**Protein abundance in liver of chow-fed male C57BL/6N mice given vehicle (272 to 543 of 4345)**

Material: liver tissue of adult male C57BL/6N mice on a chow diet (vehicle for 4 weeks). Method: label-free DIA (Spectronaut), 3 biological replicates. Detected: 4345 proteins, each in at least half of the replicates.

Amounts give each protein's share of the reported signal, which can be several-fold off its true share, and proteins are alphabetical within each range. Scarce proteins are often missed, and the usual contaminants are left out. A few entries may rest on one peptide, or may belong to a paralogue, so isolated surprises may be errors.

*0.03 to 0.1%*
Gene,Protein id,Protein name
Aass,Q99K67,"Alpha-aminoadipic semialdehyde synthase, mitochondrial"
Abat,P61922,"4-aminobutyrate aminotransferase, mitochondrial"
Abcd3,P55096,ATP-binding cassette sub-family D member 3
Acaa1a,Q921H8,"3-ketoacyl-CoA thiolase A, peroxisomal"
Acaa1b,Q8VCH0,"3-ketoacyl-CoA thiolase B, peroxisomal"
Acadm,P45952,"Medium-chain specific acyl-CoA dehydrogenase, mitochondrial"
Acads,Q07417,"Short-chain specific acyl-CoA dehydrogenase, mitochondrial"
Acadvl,P50544,"Very long-chain specific acyl-CoA dehydrogenase, mitochondrial"
Acat3,Q80X81,Acetyl-Coenzyme A acetyltransferase 3
Acly,Q3V117,ATP-citrate synthase
Aco1,P28271,Cytoplasmic aconitate hydratase
Acox2,Q9QXD1,Peroxisomal acyl-coenzyme A oxidase 2
Acsm1,Q91VA0,"Acyl-coenzyme A synthetase ACSM1, mitochondrial"
Actn4,P57780,Alpha-actinin-4
Actr2,P61161,Actin-related protein 2
Actr3,Q99JY9,Actin-related protein 3
Agl,F8VPN4,Glycogen debranching enzyme
Agxt,O35423,Alanine--glyoxylate aminotransferase
Aifm1,Q9Z0X1,"Apoptosis-inducing factor 1, mitochondrial"
Ak3,Q9WTP7,"GTP:AMP phosphotransferase AK3, mitochondrial"
Akr1c13,Q8VC28,Aldo-keto reductase family 1 member C13
Akr1c19,G3X9Y6,"Aldo-keto reductase family 1, member C19"
Alad,P10518,Delta-aminolevulinic acid dehydratase
Aldh1a7,O35945,"Aldehyde dehydrogenase, cytosolic 1"
Amdhd1,Q9DBA8,Probable imidazolonepropionase
Anp32a,O35381,Acidic leucine-rich nuclear phosphoprotein 32 family member A
Anxa4,P97429,Annexin A4
Anxa6,F8WIT2,Annexin
Apoa2,P09813,Apolipoprotein A-II
Aspdh,Q9DCQ2,Aspartate dehydrogenase domain-containing protein
Atox1,O08997,Copper transport protein ATOX1
Atp1a1,Q8VDN2,Sodium/potassium-transporting ATPase subunit alpha-1
Atp5f1d,Q9D3D9,"ATP synthase F(1) complex subunit delta, mitochondrial"
Atp5mc2,P56383,"ATP synthase F(0) complex subunit C2, mitochondrial"
Atp5me,Q06185,"ATP synthase F(0) complex subunit e, mitochondrial"
Atp5mf,P56135,"ATP synthase F(0) complex subunit f, mitochondrial"
Atp5mg,Q9CPQ8,"ATP synthase F(0) complex subunit g, mitochondrial"
Atp5pb,Q9CQQ7,"ATP synthase peripheral stalk subunit b, mitochondrial"
Atp5pf,P97450,"ATP synthase peripheral stalk subunit F6, mitochondrial"
Blvrb,Q923D2,Flavin reductase (NADPH)
C1qbp,Q8R5L1,"Complement component 1 Q subcomponent-binding protein, mitochondrial"
Ca2,P00920,Carbonic anhydrase 2
Canx,P35564,Calnexin
Capza2,P47754,F-actin-capping protein subunit alpha-2
Cbr1,P48758,Carbonyl reductase [NADPH] 1
Cbs,Q91WT9,Cystathionine beta-synthase
Cct8,P42932,T-complex protein 1 subunit theta
Ces1,Q8VCC2,Liver carboxylesterase 1
Cfl1,P18760,Cofilin-1
Chdh,Q8BJ64,"Choline dehydrogenase, mitochondrial"
Cisd1,Q91WS0,CDGSH iron-sulfur domain-containing protein 1
Cltc,Q68FD5,Clathrin heavy chain 1
Cmpk1,Q9DBP5,UMP-CMP kinase
Col1a1,P11087,Collagen alpha-1(I) chain
Col1a2,Q01149,Collagen alpha-2(I) chain
Cox7a2,P48771,"Cytochrome c oxidase subunit 7A2, mitochondrial"
Cpt2,P52825,"Carnitine O-palmitoyltransferase 2, mitochondrial"
Cryz,P47199,Quinone oxidoreductase
Ctsb,P10605,Cathepsin B
Ctsz,Q9WUU7,Cathepsin Z
Cycs,P62897,"Cytochrome c, somatic"
Cyp1a2,P00186,Cytochrome P450 1A2
Cyp2a12,P56593,Cytochrome P450 2A12
Cyp2c50,Q91X77,Cytochrome P450 2C50
Cyp2d26,A0A0R4IZY2,Cytochrome P450
Cyp2d9,P11714,Cytochrome P450 2D9
Cyp2f2,P33267,Cytochrome P450 2F2
Cyp3a11,Q64459,Cytochrome P450 3A11
Cyp4a12a,Q91WL5,Cytochrome P450 4A12A
Cyp4v2,Q9DBW0,Cytochrome P450 4V2
Dbt,P53395,"Lipoamide acyltransferase component of branched-chain alpha-keto acid dehydrogenase complex, mitochondrial"
Ddost,O54734,Dolichyl-diphosphooligosaccharide--protein glycosyltransferase 48 kDa subunit
Dhrs1,Q99L04,Dehydrogenase/reductase SDR family member 1
Dhrs4,Q99LB2,Dehydrogenase/reductase SDR family member 4
Dhx9,E9QNN1,ATP-dependent RNA helicase A
Dlat,Q8BMF4,"Dihydrolipoyllysine-residue acetyltransferase component of pyruvate dehydrogenase complex, mitochondrial"
Dlst,Q9D2G2,"Dihydrolipoyllysine-residue succinyltransferase component of 2-oxoglutarate dehydrogenase complex, mitochondrial"
Dpys,Q9EQF5,Dihydropyrimidinase
Eci1,P42125,"Enoyl-CoA delta isomerase 1, mitochondrial"
Eef1d,Q80T06,Elongation factor 1-delta
Ehhadh,Q9DBM2,Peroxisomal bifunctional enzyme
Eif4a1,P60843,Eukaryotic initiation factor 4A-I
Eif4a2,P10630,Eukaryotic initiation factor 4A-II
Eif5a,P63242,Eukaryotic translation initiation factor 5A-1
Epb41,P48193,Protein 4.1
Esd,Q9R0P3,S-formylglutathione hydrolase
Ethe1,Q9DCM0,"Persulfide dioxygenase ETHE1, mitochondrial"
Fabp5,Q05816,Fatty acid-binding protein 5
Fdps,Q920E5,Farnesyl pyrophosphate synthase
Fdx1,P46656,"Adrenodoxin, mitochondrial"
Fga,E9PV24,Fibrinogen alpha chain
Fh,P97807,"Fumarate hydratase, mitochondrial"
Ftcd,Q91XD4,Formimidoyltransferase-cyclodeaminase
Ftl1,Q9CPX4,Ferritin
Fxyd1,Q9Z239,Phospholemman
Galm,Q8K157,Galactose mutarotase
Gatd3,Q9D172,"Glutamine amidotransferase-like class 1 domain-containing protein 3, mitochondrial"
Gbe1,Q9D6Y9,"1,4-alpha-glucan-branching enzyme"
Gclm,O09172,Glutamate--cysteine ligase regulatory subunit
Gdi2,Q61598,Rab GDP dissociation inhibitor beta
Gnas,A0A571BDL4,GNAS complex locus
Gpi,P06745,Glucose-6-phosphate isomerase
Gpt,Q8QZR5,Alanine aminotransferase 1
Gsto1,O09131,Glutathione S-transferase omega-1
Gstt1,Q64471,Glutathione S-transferase theta-1
Gulo,P58710,L-gulonolactone oxidase
H1-0,P10922,Histone H1.0
Hacl1,Q9QXE0,2-hydroxyacyl-CoA lyase 1
Hagh,Q99KB8,"Hydroxyacylglutathione hydrolase, mitochondrial"
Hal,P35492,Histidine ammonia-lyase
Hdlbp,Q8VDJ3,Vigilin
Hebp1,A0A140T8J4,Heme-binding protein 1
Hgd,O09173,"Homogentisate 1,2-dioxygenase"
Hibadh,Q99L13,"3-hydroxyisobutyrate dehydrogenase, mitochondrial"
Hint1,P70349,Adenosine 5'-monophosphoramidase HINT1
Hint2,Q9D0S9,Adenosine 5'-monophosphoramidase HINT2
Hnrnpa3,Q8BG05,Heterogeneous nuclear ribonucleoprotein A3
Hnrnpk,P61979,Heterogeneous nuclear ribonucleoprotein K
Hnrnpu,Q8VEK3,Heterogeneous nuclear ribonucleoprotein U
Hpx,Q91X72,Hemopexin
Hsp90aa1,P07901,Heat shock protein HSP 90-alpha
Hspa2,P17156,Heat shock-related 70 kDa protein 2
Idh2,P54071,"Isocitrate dehydrogenase [NADP], mitochondrial"
Isoc2a,P85094,Isochorismatase domain-containing protein 2A
Ivd,Q9JHI5,"Isovaleryl-CoA dehydrogenase, mitochondrial"
Keg1,Q9DCY0,Glycine N-acyltransferase-like protein Keg1
Kmo,Q91WN4,Kynurenine 3-monooxygenase
Kynu,Q9CXF0,Kynureninase
Lactb2,Q99KR3,Endoribonuclease LACTB2
Lamp2,P17047,Lysosome-associated membrane glycoprotein 2
Lcp1,Q61233,Plastin-2
Lgals9,O08573,Galectin-9
Lman1,Q9D0F3,Protein ERGIC-53
Lmna,P48678,Prelamin-A/C
Lrrc59,Q922Q8,Leucine-rich repeat-containing protein 59
Macroh2a1,Q9QZQ8,Core histone macro-H2A.1
Mat2a,Q3THS6,S-adenosylmethionine synthase isoform type-2
Mettl26,Q9DCS2,Methyltransferase-like 26
Mpc1,P63030,Mitochondrial pyruvate carrier 1
Msra,Q9D6Y7,Mitochondrial peptide methionine sulfoxide reductase
Mtarc2,Q922Q1,Mitochondrial amidoxime reducing component 2
Mtch2,Q791V5,Mitochondrial carrier homolog 2
Mttp,O08601,Microsomal triglyceride transfer protein large subunit
Mup20,Q5FW60,Major urinary protein 20
Myl6,Q60605,Myosin light polypeptide 6
Naprt,Q8CC86,Nicotinate phosphoribosyltransferase
Nat8f1,E9PUL7,N-acetyltransferase 8 (GCN5-related) family member 1
Nat8f2,Q8CHQ9,N-acetyltransferase family 8 member 2
Ndufs1,Q91VD9,"NADH-ubiquinone oxidoreductase 75 kDa subunit, mitochondrial"
Nherf1,P70441,Na(+)/H(+) exchange regulatory cofactor NHE-RF1
Nit2,Q9JHW2,Omega-amidase NIT2
Nme2,Q01768,Nucleoside diphosphate kinase B
Nsfl1c,Q9CZ44,NSFL1 cofactor p47
Oat,P29758,"Ornithine aminotransferase, mitochondrial"
Ogdh,Q60597,2-oxoglutarate dehydrogenase complex component E1
Pa2g4,P50580,Proliferation-associated protein 2G4
Pbld2,Q9CXN7,Phenazine biosynthesis-like domain-containing protein 2
Pcbp1,P60335,Poly(rC)-binding protein 1
Pcbp2,Q61990,Poly(rC)-binding protein 2
Pcca,Q91ZA3,"Propionyl-CoA carboxylase alpha chain, mitochondrial"
Pccb,Q99MN9,"Propionyl-CoA carboxylase beta chain, mitochondrial"
Pck1,Q9Z2V4,"Phosphoenolpyruvate carboxykinase, cytosolic [GTP]"
Pcyt2,Q922E4,Ethanolamine-phosphate cytidylyltransferase
Pdha1,P35486,"Pyruvate dehydrogenase E1 component subunit alpha, somatic form, mitochondrial"
Pdhb,Q9D051,"Pyruvate dehydrogenase E1 component subunit beta, mitochondrial"
Pdia4,P08003,Protein disulfide-isomerase A4
Pdia6,Q3TML0,Protein disulfide-isomerase A6
Pebp1,P70296,Phosphatidylethanolamine-binding protein 1
Pecr,Q99MZ7,Peroxisomal trans-2-enoyl-CoA reductase
Pfn1,P62962,Profilin-1
Pgam1,Q9DBJ1,Phosphoglycerate mutase 1
Pgrmc2,Q80UU9,Membrane-associated progesterone receptor component 2
Phb1,P67778,Prohibitin 1
Phb2,O35129,Prohibitin-2
Pipox,Q9D826,Peroxisomal sarcosine oxidase
Pkm,P52480,Pyruvate kinase PKM
Pnpo,Q91XF0,Pyridoxine-5'-phosphate oxidase
Pon1,P52430,Serum paraoxonase/arylesterase 1
Ppib,P24369,Peptidyl-prolyl cis-trans isomerase B
Prdx2,Q61171,Peroxiredoxin-2
Prdx3,P20108,"Thioredoxin-dependent peroxide reductase, mitochondrial"
Prkcsh,O08795,Glucosidase 2 subunit beta
Psap,Q61207,Prosaposin
Psme1,P97371,Proteasome activator complex subunit 1
Ptms,Q9D0J8,Parathymosin
Pzp,Q61838,Pregnancy zone protein
Qprt,Q91X91,Nicotinate-nucleotide pyrophosphorylase [carboxylating]
Rdx,P26043,Radixin
Rnh1,Q91VI7,Ribonuclease inhibitor
Rpl10,Q6ZWV3,Large ribosomal subunit protein uL16
Rpl10a,A0A3B2WBL1,Ribosomal protein
Rpl11,Q9CXW4,Large ribosomal subunit protein uL5
Rpl12,P35979,Large ribosomal subunit protein uL11
Rpl13a,P19253,Large ribosomal subunit protein uL13
Rpl14,Q9CR57,Large ribosomal subunit protein eL14
Rpl17,Q9CPR4,Large ribosomal subunit protein uL22
Rpl22,P67984,Large ribosomal subunit protein eL22
Rpl23,P62830,Large ribosomal subunit protein uL14
Rpl23a,P62751,Large ribosomal subunit protein uL23
Rpl24,Q8BP67,Large ribosomal subunit protein eL24
Rpl26,P61255,Large ribosomal subunit protein uL24
Rpl27,P61358,Large ribosomal subunit protein eL27
Rpl28,P41105,Large ribosomal subunit protein eL28
Rpl3,P27659,Large ribosomal subunit protein uL3
Rpl31,P62900,Large ribosomal subunit protein eL31
Rpl35,Q6ZWV7,Large ribosomal subunit protein uL29
Rpl35a,O55142,Large ribosomal subunit protein eL33
Rpl38,Q9JJI8,Large ribosomal subunit protein eL38
Rpl4,Q9D8E6,Large ribosomal subunit protein uL4
Rpl7,P14148,Large ribosomal subunit protein uL30
Rplp0,P14869,Large ribosomal subunit protein uL10
Rpn1,Q91YQ5,Dolichyl-diphosphooligosaccharide--protein glycosyltransferase subunit 1
Rps10,P63325,Small ribosomal subunit protein eS10
Rps11,P62281,Small ribosomal subunit protein uS17
Rps12,P63323,Small ribosomal subunit protein eS12
Rps13,P62301,Small ribosomal subunit protein uS15
Rps14,P62264,Small ribosomal subunit protein uS11
Rps15,P62843,Small ribosomal subunit protein uS19
Rps15a,P62245,Small ribosomal subunit protein uS8
Rps16,P14131,Small ribosomal subunit protein uS9
Rps2,P25444,Small ribosomal subunit protein uS5
Rps20,P60867,Small ribosomal subunit protein uS10
Rps21,Q9CQR2,Small ribosomal subunit protein eS21
Rps26,P62855,Small ribosomal subunit protein eS26
Rps27l,Q6ZWY3,Small ribosomal subunit protein eS27-like
Rps28,P62858,Small ribosomal subunit protein eS28
Rps5,P97461,Small ribosomal subunit protein uS7
Rps6,P62754,Small ribosomal subunit protein eS6
Rps8,P62242,Small ribosomal subunit protein eS8
Rpsa,P14206,Small ribosomal subunit protein uS2
Samm50,Q8BGH2,Sorting and assembly machinery component 50 homolog
Sar1b,Q9CQC9,Small COPII coat GTPase SAR1B
Sec61b,Q9CQS8,Protein transport protein Sec61 subunit beta
Selenbp1,P17563,Methanethiol oxidase
Sephs2,P97364,"Selenide, water dikinase 2"
Serpina1d,Q00897,Alpha-1-antitrypsin 1-4
Serpina3k,A0A0R4J0I1,"Serine (or cysteine) peptidase inhibitor, clade A, member 3K"
Slc10a1,O08705,Hepatic sodium/bile acid cotransporter
Slc25a1,Q8JZU2,"Tricarboxylate transport protein, mitochondrial"
Slc25a13,Q9QXX4,"Electrogenic aspartate/glutamate antiporter SLC25A13, mitochondrial"
Slc25a20,Q9Z2Z6,Mitochondrial carnitine/acylcarnitine carrier protein
Slc27a5,Q4LDG0,Long-chain fatty acid transport protein 5
Snd1,Q78PY7,Staphylococcal nuclease domain-containing protein 1
Sod2,P09671,"Superoxide dismutase [Mn], mitochondrial"
Spr,Q91XH5,Sepiapterin reductase
Sptbn5,A0A571BF02,"Spectrin beta, non-erythrocytic 5"
Srsf1,Q6PDM2,Serine/arginine-rich splicing factor 1
Ssr1,Q9CY50,Translocon-associated protein subunit alpha
Stard10,Q9JMD3,START domain-containing protein 10
Sucla2,Q9Z2I9,"Succinate--CoA ligase [ADP-forming] subunit beta, mitochondrial"
Suclg2,Q9Z2I8,"Succinate--CoA ligase [GDP-forming] subunit beta, mitochondrial"
Sult1a1,E9QNL5,Sulfotransferase
Suox,Q8R086,"Sulfite oxidase, mitochondrial"
Taldo1,Q93092,Transaldolase
Tecr,Q9CY27,Very-long-chain enoyl-CoA reductase
Tmem205,Q91XE8,Transmembrane protein 205
Tmsb4x,P20065,Thymosin beta-4
Tpm1,P58771,Tropomyosin alpha-1 chain
Tpm3,P21107,Tropomyosin alpha-3 chain
Ttc36,Q8VBW8,Tetratricopeptide repeat protein 36
Ttr,P07309,Transthyretin
Tubb2a,Q7TMM9,Tubulin beta-2A chain
Tufm,Q8BFR5,"Elongation factor Tu, mitochondrial"
Ugdh,O70475,UDP-glucose 6-dehydrogenase
Ugt1a1,Q63886,UDP-glucuronosyltransferase 1A1
Ugt2a3,Q8BWQ1,UDP-glucuronosyltransferase 2A3
Ugt2b34,Q8K154,UDP-glucuronosyltransferase
Uqcrb,Q9D855,Cytochrome b-c1 complex subunit 7
Uqcrh,P99028,"Cytochrome b-c1 complex subunit 6, mitochondrial"
Uqcrq,Q9CQ69,Cytochrome b-c1 complex subunit 8
Vdac1,Q60932,Non-selective voltage-gated ion channel VDAC1
Xylb,Q3TNA1,Xylulose kinase